rho-4 Rhomboid protease, Drosophila melanogaster

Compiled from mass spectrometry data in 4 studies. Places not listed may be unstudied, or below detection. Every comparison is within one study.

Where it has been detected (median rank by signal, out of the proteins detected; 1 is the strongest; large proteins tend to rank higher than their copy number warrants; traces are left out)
* larva [rank 1400 of 5100 (2 studies, 730 to 2000)]
* prepupa [rank 1700 of 6900 (1 study)]
* S2R+ cells [rank 2100 of 4200 (1 study)]

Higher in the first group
* whole third instar Drosophila melanogaster larvae | heterozygous atg2 mutation vs mtDNA mutator alone | 2.2× (n=4)
* whole third instar Drosophila melanogaster larvae | heterozygous dilp1 mutation vs mtDNA mutator alone | 1.8× (n=4)

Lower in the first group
* dissected guts of adult male Drosophila melanogaster | P. entomophila infection (16 h) vs uninfected | 1.6× (n=5)
* whole third instar Drosophila melanogaster larvae | POLγ exonuclease-deficient mtDNA mutator vs tamas wild-type control | 2× (n=4)
* Drosophila S2R+ cells | Fl(2)d knockdown vs lacZ control knockdown | 1.5× (n=4)